== ywaD1 probable M28 family peptidase (homolog to aminopeptidase YwaD, Haloferax volcanii ==

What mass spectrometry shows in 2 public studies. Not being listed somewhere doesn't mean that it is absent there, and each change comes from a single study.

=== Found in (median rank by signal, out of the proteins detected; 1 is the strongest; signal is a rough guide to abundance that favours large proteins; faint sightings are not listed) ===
cultured cells; no. 300 of 2200 (1 study)

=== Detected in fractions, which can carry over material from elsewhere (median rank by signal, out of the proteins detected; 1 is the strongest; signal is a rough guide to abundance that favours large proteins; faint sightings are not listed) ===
cultured cells, soluble fraction; no. 230 of 2200 (1 study)
cultured cells, membranes; no. 420 of 2200 (1 study)